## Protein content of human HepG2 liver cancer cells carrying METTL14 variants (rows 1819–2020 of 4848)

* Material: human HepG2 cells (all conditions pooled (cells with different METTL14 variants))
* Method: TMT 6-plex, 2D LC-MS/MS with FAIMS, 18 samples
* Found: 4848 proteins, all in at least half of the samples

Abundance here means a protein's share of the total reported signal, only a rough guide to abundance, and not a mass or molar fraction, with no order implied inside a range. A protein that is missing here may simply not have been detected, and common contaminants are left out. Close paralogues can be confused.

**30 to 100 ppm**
* Protein AAR2 homolog (AAR2)
* ATP-binding cassette sub-family D member 3 (ABCD3)
* ADP-ribosylhydrolase ARH3 (ADPRS)
* 1-acyl-sn-glycerol-3-phosphate acyltransferase gamma (AGPAT3)
* Annexin A2 (ANXA2/ANXA2P2)
* ADP-ribosylation factor 6 (ARF6)
* ADP-ribosylation factor-like protein 2 (ARL2)
* ADP-ribosylation factor-like protein 3 (ARL3)
* PRA1 family protein 3 (ARL6IP5)
* Asparagine synthetase [glutamine-hydrolyzing] (ASNS)
* ATPase family AAA domain-containing protein 3A (ATAD3A)
* Autophagy-related protein 9A (ATG9A)
* ATP synthase F(0) complex subunit e, mitochondrial (ATP5ME)
* Apoptosis regulator BAX (BAX)
* Flavin reductase (NADPH) (BLVRB)
* Carbonic anhydrase 5A, mitochondrial (CA5A)
* Cell adhesion molecule 1 (CADM1)
* Calcium-binding and coiled-coil domain-containing protein 2 (CALCOCO2)
* Peripheral plasma membrane protein CASK (CASK)
* CD151 antigen (CD151)
* Ceramide synthase 2 (CERS2)
* Probable cytosolic iron-sulfur protein assembly protein CIAO1 (CIAO1)
* CDGSH iron-sulfur domain-containing protein 2 (CISD2)
* Cytoskeleton-associated protein 5 (CKAP5)
* CAP-Gly domain-containing linker protein 1 (CLIP1)
* Cytochrome c oxidase assembly factor 3 homolog, mitochondrial (COA3)
* Cytochrome c oxidase assembly factor 7 (COA7)
* Conserved oligomeric Golgi complex subunit 1 (COG1)
* Conserved oligomeric Golgi complex subunit 3 (COG3)
* Conserved oligomeric Golgi complex subunit 5 (COG5)
* Conserved oligomeric Golgi complex subunit 8 (COG8)
* Atypical kinase COQ8A, mitochondrial (COQ8A)
* Cysteine-rich protein 2 (CRIP2)
* Casein kinase I isoform alpha (CSNK1A1)
* RNA polymerase-associated protein CTR9 homolog (CTR9)
* Cullin-3 (CUL3)
* Spliceosome-associated protein CWC15 homolog (CWC15)
* D-2-hydroxyglutarate dehydrogenase, mitochondrial (D2HGDH)
* Dolichyl-diphosphooligosaccharide--protein glycosyltransferase subunit DAD1 (DAD1)
* DAZ-associated protein 1 (DAZAP1)
* Dynactin subunit 3 (DCTN3)
* Dynactin subunit 4 (DCTN4)
* Probable ATP-dependent RNA helicase DDX27 (DDX27)
* Probable ATP-dependent RNA helicase DDX49 (DDX49)
* Density-regulated protein (DENR)
* Dehydrogenase/reductase SDR family member 11 (DHRS11)
* Dynein axonemal assembly factor 5 (DNAAF5)
* Dynein axonemal intermediate chain 3 (DNAI3)
* Developmentally-regulated GTP-binding protein 2 (DRG2)
* Translation initiation factor eIF2B subunit epsilon (EIF2B5)
* Zinc phosphodiesterase ELAC protein 2 (ELAC2)
* Elongator complex protein 2 (ELP2)
* Alpha-endosulfine (ENSA)
* Protein 4.1 (EPB41)
* Protein FAM91A1 (FAM91A1)
* Phenylalanine--tRNA ligase alpha subunit (FARSA)
* Fragile X messenger ribonucleoprotein 1 (FMR1)
* Far upstream element-binding protein 3 (FUBP3)
* Ras GTPase-activating protein-binding protein 2 (G3BP2)
* GTPase-activating protein and VPS9 domain-containing protein 1 (GAPVD1)
* Growth arrest-specific protein 2 (GAS2)
* GRIP and coiled-coil domain-containing protein 2 (GCC2)
* DNA replication complex GINS protein PSF3 (GINS3)
* Glycerol kinase (GK/GK3)
* Mannose-1-phosphate guanylyltransferase regulatory subunit alpha (GMPPA)
* Guanine nucleotide-binding protein-like 3 (GNL3)
* Glutamate-rich WD repeat-containing protein 1 (GRWD1)
* Glycogenin-1 (GYG1)
* Heme-binding protein 2 (HEBP2)
* Hydroxymethylglutaryl-CoA lyase, mitochondrial (HMGCL)
* Heterogeneous nuclear ribonucleoprotein H3 (HNRNPH3)
* Immediate early response 3-interacting protein 1 (IER3IP1)
* Immunoglobulin-binding protein 1 (IGBP1)
* Inhibitor of nuclear factor kappa-B kinase-interacting protein (IKBIP)
* Inositol monophosphatase 1 (IMPA1)
* Importin-11 (IPO11)
* Iron-responsive element-binding protein 2 (IREB2)
* Interferon regulatory factor 2-binding protein 2 (IRF2BP2)
* Immunity-related GTPase family Q protein (IRGQ)
* Ubiquitin-like protein ISG15 (ISG15)
* Kinetochore-associated protein 1 (KNTC1)
* Kynurenine--oxoglutarate transaminase 3 (KYAT3)
* Delta(14)-sterol reductase LBR (LBR)
* Lipid droplet-associated hydrolase (LDAH)
* Galectin-3 (LGALS3)
* Leucine-rich repeat-containing protein 1 (LRRC1)
* Leucine-rich repeat flightless-interacting protein 1 (LRRFIP1)
* U6 snRNA-associated Sm-like protein LSm2 (LSM2)
* Lysophospholipase-like protein 1 (LYPLAL1)
* Mitotic spindle assembly checkpoint protein MAD1 (MAD1L1)
* Mitogen-activated protein kinase kinase kinase kinase 4 (MAP4K4)
* Methionine aminopeptidase 2 (METAP2)
* Mitochondrial genome maintenance exonuclease 1 (MGME1)
* Transport and Golgi organization protein 1 homolog (MIA3)
* Adenylyltransferase and sulfurtransferase MOCS3 (MOCS3)
* Large ribosomal subunit protein bL17m (MRPL17)
* Large ribosomal subunit protein mL49 (MRPL49)
* Large ribosomal subunit protein mL62 (MRPL58)
* Small ribosomal subunit protein uS10m (MRPS10)
* Small ribosomal subunit protein bS16m (MRPS16)
* Small ribosomal subunit protein uS17m (MRPS17)
* Small ribosomal subunit protein uS3m (MRPS24)
* Small ribosomal subunit protein mS25 (MRPS25)
* Small ribosomal subunit protein bS6m (MRPS6)
* mRNA turnover protein 4 homolog (MRTO4)
* 5-formyltetrahydrofolate cyclo-ligase (MTHFS)
* Exosome RNA helicase MTR4 (MTREX)
* Mevalonate kinase (MVK)
* Major vault protein (MVP)
* MYG1 exonuclease (MYG1)
* Myosin light chain kinase, smooth muscle (MYLK)
* Myomesin-1 (MYOM1)
* N-acetyl-D-glucosamine kinase (NAGK)
* Cytosolic Fe-S cluster assembly factor NUBP2 (NUBP2)
* Nuclear ubiquitous casein and cyclin-dependent kinase substrate 1 (NUCKS1)
* Nuclear pore complex protein Nup214 (NUP214)
* Protein kinase C and casein kinase substrate in neurons protein 3 (PACSIN3)
* Polyadenylate-binding protein-interacting protein 1 (PAIP1)
* Lymphokine-activated killer T-cell-originated protein kinase (PBK)
* Programmed cell death protein 4 (PDCD4)
* 2',5'-phosphodiesterase 12 (PDE12)
* Protein disulfide-isomerase A5 (PDIA5)
* Peptidyl-prolyl cis-trans isomerase NIMA-interacting 1 (PIN1)
* PITH domain-containing protein 1 (PITHD1)
* Xaa-Arg dipeptidase (PM20D2)
* Protein PML (PML)
* Pinin (PNN)
* Polyribonucleotide nucleotidyltransferase 1, mitochondrial (PNPT1)
* GDP-fucose protein O-fucosyltransferase 2 (POFUT2)
* DNA-directed RNA polymerase II subunit RPB2 (POLR2B)
* Peptidyl-prolyl cis-trans isomerase H (PPIH)
* Protein phosphatase 1 regulatory subunit 12A (PPP1R12A)
* Serine/threonine-protein phosphatase 2A 65 kDa regulatory subunit A beta isoform (PPP2R1B)
* Serine/threonine-protein phosphatase 4 catalytic subunit (PPP4C)
* Serine/threonine-protein phosphatase 6 regulatory subunit 3 (PPP6R3)
* Serine/threonine-protein kinase PRP4 homolog (PRP4K)
* Phosphoribosyl pyrophosphate synthase-associated protein 2 (PRPSAP2)
* PSME3-interacting protein (PSME3IP1)
* Parathymosin (PTMS)
* Tyrosine-protein phosphatase non-receptor type 11 (PTPN11)
* Ras-related protein Rab-35 (RAB35)
* Rab GTPase-activating protein 1 (RABGAP1)
* Geranylgeranyl transferase type-2 subunit beta (RABGGTB)
* Rab-like protein 6 (RABL6)
* Ras-related protein Ral-B (RALB)
* Probable arginine--tRNA ligase, mitochondrial (RARS2)
* Histone-binding protein RBBP7 (RBBP7)
* Ribokinase (RBKS)
* Radixin (RDX)
* Protein RER1 (RER1)
* Rho-related GTP-binding protein RhoB (RHOB)
* Mitochondrial Rho GTPase 2 (RHOT2)
* Regulator of microtubule dynamics protein 1 (RMDN1)
* E3 ubiquitin-protein ligase RNF213 (RNF213)
* mRNA cap guanine-N(7) methyltransferase (RNMT)
* Ribulose-phosphate 3-epimerase (RPE)
* Ribose-5-phosphate isomerase (RPIA)
* Ras-related protein R-Ras2 (RRAS2)
* Lysosome membrane protein 2 (SCARB2)
* Selenide, water dikinase 1 (SEPHS1)
* Thyroxine-binding globulin (SERPINA7)
* Heparin cofactor 2 (SERPIND1)
* Sideroflexin-1 (SFXN1)
* Superkiller complex protein 8 (SKIC8)
* Monocarboxylate transporter 1 (SLC16A1)
* Mitochondrial dicarboxylate carrier (SLC25A10)
* Adenosine 3'-phospho 5'-phosphosulfate transporter 1 (SLC35B2)
* Structural maintenance of chromosomes protein 2 (SMC2)
* Small nuclear ribonucleoprotein E (SNRPE)
* Sorting nexin-9 (SNX9)
* Sequestosome-1 (SQSTM1)
* Serine/arginine-rich splicing factor 9 (SRSF9)
* Translocon-associated protein subunit delta (SSR4)
* Serine/threonine-protein kinase 4 (STK4)
* Syntaxin-7 (STX7)
* Syntaxin-binding protein 5 (STXBP5)
* Tax1-binding protein 3 (TAX1BP3)
* Treacle protein (TCOF1)
* Protein THEM6 (THEM6)
* Thymocyte nuclear protein 1 (THYN1)
* Cytotoxic granule associated RNA binding protein TIA1 (TIA1)
* Mitochondrial import inner membrane translocase subunit Tim8 A (TIMM8A)
* Transmembrane protein 33 (TMEM33)
* Thioredoxin-related transmembrane protein 2 (TMX2)
* Target of Myb1 membrane trafficking protein (TOM1)
* EKC/KEOPS complex subunit TP53RK (TP53RK)
* Tumor protein D52 (TPD52)
* Trafficking protein particle complex subunit 4 (TRAPPC4)
* Pachytene checkpoint protein 2 homolog (TRIP13)
* tRNA (guanine(10)-N(2))-methyltransferase TRMT11 (TRMT11)
* Tetratricopeptide repeat protein 27 (TTC27)
* UDP-N-acetylhexosamine pyrophosphorylase-like protein 1 (UAP1L1)
* Ubiquitin-associated protein 2-like (UBAP2L)
* Ubiquitin-protein ligase E3A (UBE3A)
* Ubiquitin-like protein 4A (UBL4A)
* Ubiquitin-fold modifier-conjugating enzyme 1 (UFC1)
* Protein unc-45 homolog A (UNC45A)
* Ubiquitin carboxyl-terminal hydrolase 15 (USP15)
* Valine--tRNA ligase, mitochondrial (VARS2)
* Intermembrane lipid transfer protein VPS13D (VPS13D)
* tRNA (guanine-N(7)-)-methyltransferase non-catalytic subunit WDR4 (WDR4)
* WD repeat-containing protein 82 (WDR82)